# DENND6A Protein DENND6A, Homo sapiens

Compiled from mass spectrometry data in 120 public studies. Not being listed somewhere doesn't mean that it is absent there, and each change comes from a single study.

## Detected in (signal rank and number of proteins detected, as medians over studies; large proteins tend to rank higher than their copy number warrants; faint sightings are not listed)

* MFM223 and MDA-MB-231 cells: rank 1800 of 6900 (1 study)
* Panc 10.05 cells: rank 2000 of 5500 (1 study)
* liver: rank 2800 of 6300 (2 studies, 1500 to 4200)
* U937 cells: rank 3200 of 7300 (1 study)
* Mast97 cells: rank 3800 of 8700 (1 study)
* KCNR cells: rank 3800 of 8700 (1 study)
* NCI-H660 cells: rank 4000 of 9500 (1 study)
* Jurkat cells: rank 3600 of 7500 (5 studies, 3500 to 5200)
* HEK293T cells: rank 3800 of 7700 (12 studies, middle half 3400 to 4400)
* MAST109 cells: rank 4200 of 8700 (1 study)
* D283 Med cells: rank 4400 of 9600 (1 study)
* AsPC-1 cells: rank 3700 of 6700 (1 study)
* K562 cells: rank 3800 of 7000 (4 studies, 3100 to 4900)
* LNCaP cells: rank 4400 of 8800 (1 study)
* HEK293T cells (Homo sapiens with Severe acute respiratory syndrome coronavirus 2): rank 3400 of 5200 (1 study)
* cancer cell lines: rank 4100 of 7300 (1 study)
* Caco-2 cells: rank 3500 of 5200 (1 study)
* PC-3 cells: rank 4400 of 8300 (2 studies, 4300 to 4600)
* mesenchymal stem cells: rank 4100 of 6800 (1 study)
* SW620 cells: rank 4400 of 7900 (1 study)
* MEL202 R625G-DEG cells: rank 4400 of 7900 (1 study)
* induced pluripotent stem cells: rank 4800 of 8800 (2 studies, 4000 to 5500)
* lentoid bodies: rank 4800 of 8700 (1 study)
* SEM cells: rank 4600 of 8100 (1 study)
* HAP1 cells: rank 4800 of 8600 (3 studies, 4700 to 5200)
* PANC-1 cells: rank 4800 of 8400 (1 study)
* prostate cancer cells: rank 5200 of 9600 (1 study)
* colorectal cancer organoids: rank 4200 of 6400 (1 study)
* lung endothelial cells: rank 4900 of 8500 (1 study)
* brain endothelial cells: rank 4900 of 8500 (1 study)
* MIA PaCa-2 cells: rank 4300 of 6500 (2 studies, 4100 to 4500)
* DAOY cells: rank 4400 of 7000 (1 study)
* OCI-Ly1 cells: rank 4700 of 7900 (1 study)
* VCaP cells: rank 4500 of 7100 (1 study)
* aortic endothelial cells: rank 4900 of 8600 (1 study)
* MM.1S cells: rank 4900 of 8300 (1 study)
* SK-MEL-28 cells: rank 5600 of 11000 (1 study)
* hepatic stellate cells: rank 4400 of 6400 (1 study)
* MDA-MB-231 cells: rank 5300 of 9500 (2 studies, 5000 to 5600)
* HEK293 cells: rank 4800 of 7700 (12 studies, middle half 3800 to 4900)
* MV4-11 cells: rank 4700 of 7400 (1 study)
* liver endothelial cells: rank 5000 of 8400 (1 study)
* MDA-MB-468 cells: rank 5700 of 11000 (1 study)
* Ramos cells: rank 4500 of 6800 (1 study)
* HUVEC: rank 5100 of 8500 (1 study)
* SW480 cells: rank 5000 of 8200 (2 studies, 4300 to 5700)
* HEK293 Flp-In cells: rank 5100 of 8400 (1 study)
* CD34+ hematopoietic stem/progenitor cells: rank 4600 of 7000 (1 study)
* SH-SY5Y cells: rank 5200 of 8700 (3 studies, 3800 to 5700)
* induced neurons: rank 5000 of 8000 (2 studies, 3800 to 6200)
* kidney tubular epithelial cells: rank 5400 of 9200 (1 study)
* GSC456 glioblastoma stem cells: rank 4700 of 7000 (1 study)
* kidney endothelial cells: rank 5200 of 8500 (1 study)
* IMR-90 cells: rank 5300 of 8800 (1 study)
* SK-N-BE(2) cells: rank 4900 of 7600 (1 study)
* Merkel cell carcinoma xenograft tumor (Homo sapiens with Mus musculus): rank 5900 of 11000 (1 study)
* 1321N1 cells: rank 6000 of 11000 (1 study)
* Huh7 cells: rank 6000 of 11000 (1 study)
* cultured breast cell line: rank 4800 of 6900 (1 study)
* Flp-In 293 cells: rank 5100 of 7700 (1 study)
* LPS141 cells: rank 5400 of 8200 (1 study)
* cardiac endothelial cells: rank 5400 of 8400 (1 study)
* LS180 cells: rank 6200 of 11000 (1 study)
* blood outgrowth endothelial cells: rank 5400 of 8300 (1 study)
* T-REx-293 cells: rank 5600 of 8900 (1 study)
* NCI-H2030 cells: rank 5300 of 7900 (1 study)
* MCF7 cells: rank 5600 of 8600 (1 study)
* Calu-3 cells (Homo sapiens with Severe acute respiratory syndrome coronavirus 2): rank 5200 of 7400 (1 study)
* A375 cells: rank 5600 of 8500 (2 studies, 5500 to 5700)
* NCI-H1975 cells: rank 5500 of 7900 (1 study)
* A431 cells: rank 5500 of 7900 (1 study)
* PSN1 cells: rank 5900 of 8900 (1 study)
* cultured cancer cells: rank 5800 of 8300 (1 study)
* HCT116 cells: rank 6000 of 9000 (3 studies, 4600 to 6600)
* iPSC-derived cardiomyocytes: rank 6800 of 11000 (1 study)
* iPSC-derived macrophages: rank 6200 of 9100 (1 study)

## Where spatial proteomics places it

* cytosol, including cytoskeleton: HCC827 cells, NCI-H322 cells
* plasma membrane (UniProt gives recycling endosome and cytoplasm): HEK293 cells, A549 cells

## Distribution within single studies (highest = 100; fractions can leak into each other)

* Jurkat cells 100, MOLT-3 cells 88, PF-382 cells 87, 380 cells 85, down to COG-LL-356h cells 35
* Jurkat cells 100, HEK293T cells 75, CAL-33 cells 29, SK-N-AS cells 19
* Panc 10.05 cells 100, AsPC-1 cells 35, MIA PaCa-2 cells 18, SW1990 cells 5, down to PANC-1 cells 1
* fractions of neural stem cells: nucleus 100, whole 50, cytosol 46

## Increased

* 22Rv1 prostate cancer cells vs benign RWPE-1 cells, both in MEM — human 22Rv1 prostate cancer cells vs human RWPE-1 benign prostate epithelial cells — 1.8-fold (n=3)
* MG132 (from 2 h after infection) vs no MG132, in vaccinia virus infection at 12 h — human HFFF-TERT fibroblasts — 2.7-fold (n=3)
* replicative senescent vs proliferative — NP-40-insoluble fraction of human IMR90 lung fibroblasts — 1.7-fold (n=4)
* induced hepatocytes vs iPSCs, both control — induced hepatocytes differentiated from human iPSCs in culture vs human induced pluripotent stem cells — 2.3-fold (n=5)
* Ngn2-induced neurons (18 days) vs hiPSCs — human hiPSC-derived Ngn2-induced neurons vs human hiPSCs — 5.1-fold (n=2)
* day 4 vs day 0 of neuronal differentiation — H9 human embryonic stem cells differentiating into induced neurons by NGN2 induction — 1.3-fold (n=2)
* day 6 vs day 0 of neuronal differentiation — H9 human embryonic stem cells differentiating into induced neurons by NGN2 induction — 1.4-fold (n=2)
* day 10 vs day 0 of neuronal differentiation — H9 human embryonic stem cells differentiating into induced neurons by NGN2 induction — 1.3-fold (n=2)
* day 12 vs day 0 of neuronal differentiation — H9 human embryonic stem cells differentiating into induced neurons by NGN2 induction — 1.4-fold (n=2)
* long-term estrogen-deprived (LTED) cells in their own estrogen-free medium vs parental cells in normal medium — human MCF7 breast cancer cells — 1.5-fold (n=3)
* PC3 prostate cancer cells vs benign RWPE-1 cells, both in MEM — human PC3 prostate cancer cells vs human RWPE-1 benign prostate epithelial cells — 1.5-fold (n=3)
* day 3 vs day 0 of neuronal induction, 3D culture — human ReNcell neural stem cells differentiated into neurons — 1.6-fold (n=2)
* day 8 vs day 0 of neuronal induction, 3D culture — human ReNcell neural stem cells differentiated into neurons — 1.6-fold (n=2)
* differentiated vs undifferentiated, wild type — human SH-SY5Y neuroblastoma cells — 1.9-fold (n=3)
* 2% DMSO vs N2B27 medium without DMSO — human naive pluripotent stem cells differentiated in 2D culture toward trophectoderm — 1.6-fold

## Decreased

* hypoxia (1% O2, 1 week) vs normoxia (21% O2) — human HEK293 wild-type cells — 1.6-fold (n=3)
* day 7 of neuronal induction vs undifferentiated iPSCs — human iPSC-derived cells carrying doxycycline-inducible NGN2, cultured feeder-free — 2.1-fold (n=3)
* CDS2 knockout vs control sgRNA — human K562 leukemia cells — 2.2-fold (n=4)
* vvDD-IL15 vaccinia virus infection vs mock — human PANC-1 pancreatic carcinoma cells — 1.4-fold (n=4)
* vvDD-IL2 vaccinia virus infection vs mock — human PANC-1 pancreatic carcinoma cells — 1.4-fold (n=4)
* 5 uM brequinar (24 h) vs DMSO — human PaTu-8988T pancreatic cancer cells — 1.4-fold (n=3)
* 3% FBS vs 10% FBS, both with retinoic acid for 6 days — human SH-SY5Y neuroblastoma cells — quantified only in high RA d6 (n=3)
* 500 nM decitabine vs untreated — human SKOV3-IP1 ovarian cancer cells — 3.2-fold (n=3)
* MVA infection (4 h) vs mock-infected (4 h) — PMA-differentiated human THP-1 macrophages — 2.2-fold (n=2)
* MVA infection (12 h) vs mock-infected (12 h) — PMA-differentiated human THP-1 macrophages — 4.2-fold (n=2)
* MVA infection with cytosine arabinoside (12 h) vs mock-infected (12 h) — PMA-differentiated human THP-1 macrophages — 3.5-fold (n=2)

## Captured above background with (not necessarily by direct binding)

* RAF1 catalytic domain-TurboID vs GFP-TurboID, both in full medium — streptavidin pull-downs of biotinylated proteins from human cells with doxycycline-inducible TurboID fusions — 2.4-fold (n=3)
* RAF1 catalytic domain-TurboID vs GFP-TurboID, both amino acid starved for 30 min — streptavidin pull-downs of biotinylated proteins from human cells with doxycycline-inducible TurboID fusions — 3-fold (n=3)
* RNPS1 RRM-TurboID vs NLS-TurboID control — streptavidin pull-downs of biotinylated proteins from human HEK293 Flp-In T-REx cells expressing FLAG-TurboID constructs — quantified only in RNPS1 RRM (n=4)
* TurboID-SCAPER pull-down vs untagged cells, both with combretastatin A4 — streptavidin pull-downs of biotinylated proteins from human Flp-In T-REx HEK293 cells — quantified only in SCAPER CA4 (n=2)
* LYN-miniTurbo pull-down vs GFP-miniTurbo, both DMSO — streptavidin pull-downs of miniTurbo proximity labelling in human Flp-In T-REx 293 cells — 3.2-fold (n=3)
* TurboID-TMEM192 vs cytosolic TurboID-NES, both after starvation and replenishment — streptavidin pull-downs of biotinylated proteins from human Flp-In T-REx 293 cells expressing TurboID fusions — 5.2-fold (n=3)
* miniTurbo-CSNK1G1 (30 min biotin) vs miniTurbo-V5 alone (60 min biotin) — streptavidin pull-downs from human HEK293T cells — quantified only in CK1γ1 bait (n=3)
* miniTurbo-CSNK1G2 (30 min biotin) vs miniTurbo-V5 alone (60 min biotin) — streptavidin pull-downs from human HEK293T cells — quantified only in CK1γ2 bait (n=3)
* miniTurbo-CSNK1G3 (30 min biotin) vs miniTurbo-V5 alone (60 min biotin) — streptavidin pull-downs from human HEK293T cells — quantified only in CK1γ3 bait (n=3)
* nucleosome pull-down vs empty beads — streptavidin-bead pull-downs from human HEK293T cell lysate — quantified only in nucleosome (n=3)
* endosome APEX2 (2xFYVE) vs cytosolic APEX2 (NES) — streptavidin pull-downs of APEX2-biotinylated proteins from human HEK293T cells — 2.7-fold (n=3)
* MX2-TurboID fusion vs TurboID released from MX2 (T2A control), both infected with HSV-1 — streptavidin pull-downs of biotinylated proteins from human U87-MG cells expressing doxycycline-induced MX2 constructs with TurboID — quantified only in MX2 HSV-1 (n=4)

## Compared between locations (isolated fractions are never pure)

* nucleus vs cytosol, resting cells — Homo sapiens CD4+ T cells — 3-fold lower (n=3)
* membrane/organelle fraction vs cytosol, resting cells — Homo sapiens CD4+ T cells — 1.4-fold lower (n=3)
* 100,000 g pellet vs 10,000 g pellet — extracellular vesicles from conditioned medium of human Jurkat cells — 4.8-fold higher (n=3)
* nucleus vs whole cell input — human neural stem cells — 1.9-fold higher (n=4)
* nucleus vs cytosol — human neural stem cells — 2.1-fold higher (n=4)

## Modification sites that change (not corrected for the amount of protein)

* S127 phosphorylation (Q8IWF6): 10% serum (10 min) vs untreated — human cardiac myocytes (HCM) in culture — 1.7-fold lower (n=4)
* S127 phosphorylation (Q8IWF6): 10% serum (10 min) vs untreated — human HaCaT cells — 2-fold higher (n=4)
* S127 phosphorylation (Q8IWF6): glucagon vs vehicle — human hepatocellular carcinoma cells, phosphopeptide-enriched — quantified only in glucagon (n=4)
* S127 phosphorylation (Q8IWF6): 10% serum (10 min) vs untreated — human MIA PaCa-2 cells — 2-fold higher (n=4)